# RPL13A (Large ribosomal subunit protein uL13), Bos taurus

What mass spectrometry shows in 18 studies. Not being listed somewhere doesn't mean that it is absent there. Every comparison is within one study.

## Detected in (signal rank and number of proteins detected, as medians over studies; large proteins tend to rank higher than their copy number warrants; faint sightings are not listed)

submandibular gland [no. 310 of 3100 (1 study)]
soft palate epithelial cells (Bos taurus with Foot-and-mouth disease virus) [no. 400 of 2400 (1 study)]
cumulus cells [no. 410 of 2100 (1 study)]
granulosa cells [no. 680 of 4100 (1 study)]
anterior pituitary [no. 720 of 3800 (1 study)]
blastocyst [no. 540 of 2200 (2 studies, 530 to 550)]
peripheral blood lymphocytes [no. 590 of 1900 (1 study)]
kidney [no. 1100 of 5200 (1 study)]
rumen epithelium [no. 950 of 3000 (1 study)]
testis [no. 1200 of 4400 (1 study)]
milk somatic cells [no. 870 of 1500 (1 study)]
8-12 cell embryo [no. 980 of 1600 (1 study)]
arcuate nucleus [no. 1800 of 4300 (1 study)]

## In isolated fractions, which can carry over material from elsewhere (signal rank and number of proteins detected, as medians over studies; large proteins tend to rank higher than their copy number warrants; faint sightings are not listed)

uterine fluid, extracellular vesicles [no. 290 of 1600 (2 studies, 270 to 300)]
heart, mitochondria [no. 630 of 3500 (1 study)]

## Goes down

primary bovine myoblast lines derived from skeletal muscle and expanded in culture; conventional differentiation medium vs undifferentiated myoblasts in myoblast medium: 1.9× (n=2)

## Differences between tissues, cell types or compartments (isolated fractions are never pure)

insoluble fraction of lens cortex fiber cells from bovine lenses; outer cortex region 1 vs outer cortex region 2: 6.6× higher (n=4)